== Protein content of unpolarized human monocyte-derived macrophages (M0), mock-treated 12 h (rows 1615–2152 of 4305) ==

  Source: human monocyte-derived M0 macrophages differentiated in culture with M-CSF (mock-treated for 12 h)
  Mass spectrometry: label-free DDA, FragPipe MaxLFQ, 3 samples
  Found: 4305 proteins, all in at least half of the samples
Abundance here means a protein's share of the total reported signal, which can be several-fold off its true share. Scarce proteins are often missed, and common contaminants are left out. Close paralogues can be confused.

  IGF2R	70 ppm
  MOB4	70 ppm
  RAB7B	70 ppm
  TSN	70 ppm
  GATD3B	70 ppm
  GFM1	69 ppm
  VMA12	69 ppm
  BIN2	69 ppm
  FECH	69 ppm
  PRKCB	69 ppm
  ATAD3A	69 ppm
  SORD	69 ppm
  CHMP2A	69 ppm
  PDLIM5	69 ppm
  RMDN1	69 ppm
  NHERF1	69 ppm
  GPD1L	69 ppm
  SNX30	69 ppm
  PSMB10	69 ppm
  SEC24D	69 ppm
  FABP4	69 ppm
  NASP	69 ppm
  CHMP6	69 ppm
  DCTN3	68 ppm
  UBXN4	68 ppm
  MPEG1	68 ppm
  RBM25	68 ppm
  H6PD	68 ppm
  CCRL2	68 ppm
  CLPP	68 ppm
  ITGA6	68 ppm
  SLC31A1	68 ppm
  CIAPIN1	68 ppm
  EIF3K	68 ppm
  RABGGTA	68 ppm
  KPNA6	68 ppm
  FYB1	68 ppm
  MCFD2	68 ppm
  HNMT	68 ppm
  CR1	68 ppm
  NMT1	68 ppm
  CD33	67 ppm
  SH3GL1	67 ppm
  ARF5	67 ppm
  RMC1	67 ppm
  PEX11B	67 ppm
  AHNAK2	67 ppm
  TBCB	67 ppm
  PTPA	67 ppm
  VKORC1L1	67 ppm
  RETREG3	67 ppm
  CPOX	67 ppm
  DOCK8	67 ppm
  MOB1A	67 ppm
  PREP	67 ppm
  MAP2K1	67 ppm
  SELENOT	67 ppm
  BZW1	67 ppm
  NPTN	67 ppm
  GHDC	67 ppm
  NDUFB9	66 ppm
  SLC39A7	66 ppm
  PREX1	66 ppm
  GLRX3	66 ppm
  RHOT2	66 ppm
  CZIB	66 ppm
  EML4	66 ppm
  PNPLA6	66 ppm
  PSMB5	66 ppm
  PPP1R9B	66 ppm
  NUP62	66 ppm
  DGLUCY	66 ppm
  LAPTM5	66 ppm
  UBXN1	66 ppm
  STX11	66 ppm
  ACSF2	66 ppm
  PDAP1	66 ppm
  ATP2B1	65 ppm
  ATP2A3	65 ppm
  DHRS9	65 ppm
  PRPF8	65 ppm
  ELMO1	65 ppm
  HK2	65 ppm
  EIF3L	65 ppm
  PIP4K2A	65 ppm
  TPST2	65 ppm
  PPP1CB	65 ppm
  OSBPL8	65 ppm
  PRRC1	65 ppm
  AARS1	65 ppm
  CPSF7	65 ppm
  NDRG1	65 ppm
  P4HA1	65 ppm
  SGPP1	64 ppm
  CD274	64 ppm
  ESYT2	64 ppm
  WDR37	64 ppm
  CRAT	64 ppm
  PAICS	64 ppm
  WASHC5	64 ppm
  PCMT1	64 ppm
  PCCA	64 ppm
  LSM8	64 ppm
  ARPIN	64 ppm
  PRXL2B	64 ppm
  PML	64 ppm
  STAT5A	63 ppm
  EIF3G	63 ppm
  ARHGEF6	63 ppm
  PDIA5	63 ppm
  NDUFB3	63 ppm
  ACSS1	63 ppm
  DAB2	63 ppm
  CTSG	63 ppm
  CD58	63 ppm
  CHMP5	63 ppm
  SNAP29	63 ppm
  EIF3D	63 ppm
  TBL2	63 ppm
  TACO1	63 ppm
  DDX39A	62 ppm
  PITPNB	62 ppm
  TM9SF4	62 ppm
  BTF3	62 ppm
  SIGLEC7	62 ppm
  SPG21	62 ppm
  PRDX2	62 ppm
  PHPT1	62 ppm
  PGM1	62 ppm
  PSMD5	62 ppm
  PLCB2	62 ppm
  ARHGAP45	62 ppm
  STOML2	62 ppm
  BCLAF1	62 ppm
  ACADSB	62 ppm
  UCHL3	62 ppm
  FUCA2	62 ppm
  EIF3E	61 ppm
  NUDT5	61 ppm
  RAB38	61 ppm
  SEC24C	61 ppm
  MAN1B1	61 ppm
  IRF5	61 ppm
  PIP4P1	61 ppm
  SPTLC1	61 ppm
  RHOT1	61 ppm
  NSUN2	61 ppm
  ARMC10	61 ppm
  ELMOD2	61 ppm
  MANBA	61 ppm
  EPN1	61 ppm
  U2AF1	61 ppm
  CEPT1	61 ppm
  PARP16	61 ppm, detected in 2 of 3
  PRXL2A	61 ppm
  SEC23IP	61 ppm
  FASN	61 ppm
  TNS1	61 ppm
  GAS7	61 ppm
  UBR4	61 ppm
  TARS1	61 ppm
  PACS1	60 ppm
  CSNK2A1	60 ppm
  MMUT	60 ppm
  IARS1	60 ppm
  LARS1	60 ppm
  DARS2	60 ppm
  MOSPD2	60 ppm
  SARS2	60 ppm
  HARS1	60 ppm
  COMMD5	60 ppm
  NECAP2	60 ppm
  DYNC1LI2	60 ppm
  MAVS	60 ppm
  ACOX1	60 ppm
  CISD2	59 ppm
  COX7A2	59 ppm, detected in 2 of 3
  MMGT1	59 ppm
  PITRM1	59 ppm
  TNFAIP2	59 ppm
  PRPS2	59 ppm
  SNRNP200	59 ppm
  NFKB1	59 ppm
  FAM3C	59 ppm
  DHCR24	59 ppm
  APPL1	59 ppm
  PSME3	59 ppm
  WNK1	59 ppm
  LUC7L2	59 ppm
  SYVN1	59 ppm
  DNM1L	59 ppm
  CD99L2	59 ppm
  NDUFA5	58 ppm
  GSTZ1	58 ppm
  EMC2	58 ppm
  PAPSS1	58 ppm
  TMEM11	58 ppm
  PLXND1	58 ppm
  LSS	58 ppm
  CD46	58 ppm
  ARHGAP30	58 ppm
  RNF213	58 ppm
  NDUFC2	58 ppm
  DHRSX	58 ppm
  STX3	58 ppm
  EXOSC10	58 ppm
  SPAG9	58 ppm
  SEL1L	58 ppm
  UBA6	58 ppm
  PPBP	58 ppm, detected in 2 of 3
  GALNT6	58 ppm
  LMF2	58 ppm
  UBA2	58 ppm
  RNASEH2B	58 ppm, detected in 2 of 3
  ACAP1	58 ppm, detected in 2 of 3
  PPP1CC	57 ppm
  DPP9	57 ppm
  UBE2V1	57 ppm
  LNPK	57 ppm
  STK4	57 ppm
  ENOPH1	57 ppm
  PSMF1	57 ppm
  ZNF622	57 ppm
  VPS39	57 ppm
  PWP1	57 ppm
  SLC35A4	57 ppm
  PARP14	57 ppm
  MFSD12	57 ppm
  RINT1	57 ppm
  NOP58	57 ppm
  CD300A	57 ppm
  GMPPB	56 ppm
  TTC1	56 ppm
  GALNT2	56 ppm
  MREG	56 ppm
  XPO1	56 ppm
  MSRA	56 ppm
  SNRPE	56 ppm
  WDR11	56 ppm
  RPA3	56 ppm
  SEC23B	56 ppm
  UBE2L3	56 ppm
  PTPRE	56 ppm
  RANBP1	55 ppm
  CUL4A	55 ppm
  PMPCB	55 ppm
  PAIP1	55 ppm
  MCCC2	55 ppm
  TOR1B	55 ppm
  SAE1	55 ppm
  TFAM	55 ppm
  ERLIN1	55 ppm
  SERPINB8	55 ppm
  TEX264	55 ppm
  IDH3G	55 ppm
  KLC1	55 ppm
  BPNT2	55 ppm
  FUBP1	55 ppm
  GIT2	55 ppm
  NFU1	55 ppm
  SRSF6	55 ppm
  NDUFA4	55 ppm
  AP1S2	55 ppm
  CLPB	55 ppm
  EDC4	55 ppm
  CD86	55 ppm
  HINT3	55 ppm
  NMES1	55 ppm
  KYAT3	55 ppm
  MME	54 ppm
  HNRNPH3	54 ppm
  HGS	54 ppm
  UNC93B1	54 ppm
  ARSA	54 ppm
  PPP3CA	54 ppm
  WASH3P	54 ppm
  UPF1	54 ppm
  FAHD1	54 ppm
  ACSL5	54 ppm
  UBAP2L	54 ppm
  HDHD2	54 ppm
  SIGLEC9	54 ppm
  RANBP3	54 ppm
  DSTN	54 ppm
  HDAC2	54 ppm
  VPS26C	54 ppm
  SNX8	54 ppm
  PRP4K	54 ppm
  BAX	54 ppm
  ADK	54 ppm
  VPS4A	53 ppm
  ATP13A3	53 ppm
  SRRT	53 ppm
  MROH1	53 ppm
  SERPINB2	53 ppm
  CARHSP1	53 ppm
  DDX46	53 ppm
  EIF3M	53 ppm
  POFUT1	53 ppm
  EPB41L2	53 ppm
  TMEM30A	53 ppm
  USP7	53 ppm
  RPL26L1	53 ppm
  GGT1	53 ppm
  CYSTM1	53 ppm
  CARS2	53 ppm
  DAZAP1	53 ppm
  SP100	53 ppm
  ALG5	53 ppm
  TIPRL	53 ppm
  TST	53 ppm
  EVL	53 ppm
  CYP20A1	53 ppm
  NUDC	53 ppm
  DNMT1	53 ppm
  RUVBL1	53 ppm
  DCTN4	53 ppm
  CUL2	53 ppm
  PPIG	52 ppm
  POLDIP2	52 ppm
  CHMP4A	52 ppm
  GP1BB	52 ppm
  ITGB5	52 ppm
  SRSF9	52 ppm
  PEX19	52 ppm
  KRAS	52 ppm
  ABCD1	52 ppm
  SH3GLB1	52 ppm
  RAB20	52 ppm
  FXR1	52 ppm
  EXOSC3	52 ppm, detected in 2 of 3
  TAOK3	52 ppm
  ADSL	52 ppm
  API5	52 ppm
  EIF3J	52 ppm
  SNRPGP15	52 ppm
  LRRC47	52 ppm
  PPA1	52 ppm
  GMPPA	52 ppm
  RPS4Y1	52 ppm
  EIF2B1	52 ppm
  MCU	52 ppm
  PLRG1	52 ppm
  UBQLN1	51 ppm
  UPP1	51 ppm
  CDC5L	51 ppm
  SLC43A2	51 ppm
  TCERG1	51 ppm
  SLC2A3	51 ppm
  SUGT1	51 ppm
  VPS25	51 ppm
  PCCB	51 ppm
  CD180	51 ppm
  TOR1A	51 ppm
  RBSN	51 ppm
  TIMMDC1	50 ppm
  RSU1	50 ppm
  SUMF1	50 ppm
  SUMO1	50 ppm
  SIAE	50 ppm
  NUP210	50 ppm
  UBXN6	50 ppm
  ITPR1	50 ppm
  INPP5D	50 ppm
  TOR4A	50 ppm
  PRPSAP2	50 ppm
  PLCG2	50 ppm
  UBASH3B	50 ppm
  GID8	50 ppm
  CCAR2	50 ppm
  GRAMD4	50 ppm
  MAPK3	50 ppm
  MAPKAPK3	50 ppm
  PILRA	50 ppm
  SNF8	50 ppm
  MRPL12	50 ppm
  PGAM5	50 ppm
  BPNT1	50 ppm
  GNPTAB	49 ppm
  EIF4A2	49 ppm
  PDCD5	49 ppm
  YIF1A	49 ppm
  CNOT1	49 ppm
  MINK1	49 ppm
  PPP2R5D	49 ppm
  SIGLEC1	49 ppm
  KIF13B	49 ppm
  PPP1R2	49 ppm
  PTPN23	49 ppm
  NUMB	49 ppm
  PITHD1	49 ppm
  BAK1	49 ppm
  FN3KRP	49 ppm
  NDUFV2	49 ppm
  CSNK2A2	49 ppm
  MICOS10	49 ppm
  VPS18	49 ppm
  RBBP7	49 ppm
  LARP1	49 ppm
  PARVB	49 ppm
  LPCAT3	49 ppm
  HEBP2	48 ppm
  RPS27L	48 ppm, detected in 2 of 3
  GK	48 ppm
  TOR1AIP2	48 ppm
  ARMT1	48 ppm
  SDHB	48 ppm
  TP53I11	48 ppm
  TIGAR	48 ppm
  AP3S1	48 ppm
  CA2	48 ppm
  EEPD1	48 ppm
  BUB3	48 ppm
  MCOLN1	48 ppm
  ACE	48 ppm
  FCN1	48 ppm
  NUMA1	48 ppm
  ACBD5	48 ppm
  SRRM1	48 ppm
  COPS4	48 ppm
  PKN1	48 ppm
  AIFM2	48 ppm
  GALE	48 ppm
  MAP1S	48 ppm
  USP15	48 ppm
  PIP4K2C	48 ppm
  STX5	48 ppm
  SBDS	48 ppm
  LYPLAL1	48 ppm
  DNAJA2	48 ppm
  ANO6	48 ppm
  NDUFA8	48 ppm
  STAM	48 ppm
  DICER1	48 ppm
  FCGR2B	48 ppm
  CD40	48 ppm
  PFKP	48 ppm
  DIP2B	47 ppm
  DPM3	47 ppm
  CERS6	47 ppm
  AHSA1	47 ppm
  GATM	47 ppm
  EXOC3	47 ppm
  GBP1	47 ppm
  TMEM167A	47 ppm
  ATP5ME	47 ppm
  GNPTG	47 ppm
  PTMS	47 ppm, detected in 2 of 3
  SLC38A7	47 ppm
  COMMD4	47 ppm
  UQCRB	47 ppm
  WDR26	47 ppm
  BCKDK	47 ppm
  FNBP1	47 ppm
  MAGOH	47 ppm
  SRSF11	47 ppm
  ERLEC1	47 ppm
  COX20	47 ppm
  SGTB	47 ppm
  EHBP1L1	47 ppm
  UBE2N	47 ppm
  RPA2	47 ppm
  NPLOC4	47 ppm
  GPS1	47 ppm
  NFS1	47 ppm
  TNPO1	46 ppm
  COX6B1	46 ppm
  BTK	46 ppm
  VTA1	46 ppm
  SSRP1	46 ppm
  RAPH1	46 ppm
  VAV1	46 ppm
  OAS3	46 ppm
  MAN2A1	46 ppm
  EIF4G2	46 ppm
  HAGH	46 ppm
  KIF1B	46 ppm
  SYNJ2BP	46 ppm
  SNRNP40	46 ppm
  ATP5IF1	46 ppm, detected in 2 of 3
  NDUFB11	46 ppm, detected in 2 of 3
  CHMP1B	46 ppm
  ENOSF1	46 ppm
  ARRB2	46 ppm
  TMEM106B	46 ppm
  MIPEP	46 ppm
  RBM47	46 ppm
  PTGES2	46 ppm
  ALDH6A1	46 ppm
  PPM1G	46 ppm
  BROX	46 ppm
  IL4I1	46 ppm
  PAG1	46 ppm
  TAGLN2	46 ppm
  APIP	45 ppm
  PPP3R1	45 ppm
  CPSF1	45 ppm
  FXN	45 ppm
  DNAJB1	45 ppm
  ARFGEF2	45 ppm
  FNTA	45 ppm
  ITPA	45 ppm
  BCAP29	45 ppm
  NCK1	45 ppm
  LEMD2	45 ppm
  DGKZ	45 ppm
  ABCE1	45 ppm
  EMC10	45 ppm
  PARP1	45 ppm
  PURA	45 ppm
  CRKL	45 ppm
  CISD1	45 ppm
  MEAK7	45 ppm
  PIGS	45 ppm
  CD37	45 ppm
  OPTN	45 ppm
  CPNE1	45 ppm
  PPCS	45 ppm
  TRNT1	45 ppm
  HMGN4	45 ppm
  HTATSF1	45 ppm
  OPA3	45 ppm
  NTAN1	45 ppm
  NUTF2	45 ppm
  TTC19	45 ppm
  PREB	45 ppm
  MAP2K3	45 ppm
  SULT1A3	45 ppm
  NAXE	45 ppm
  BRI3BP	45 ppm
  TSFM	45 ppm
  ADPRS	45 ppm
  RUVBL2	45 ppm
  ERGIC3	44 ppm
  GOT1	44 ppm
  RGS19	44 ppm
  CHCHD4	44 ppm
  SLC30A7	44 ppm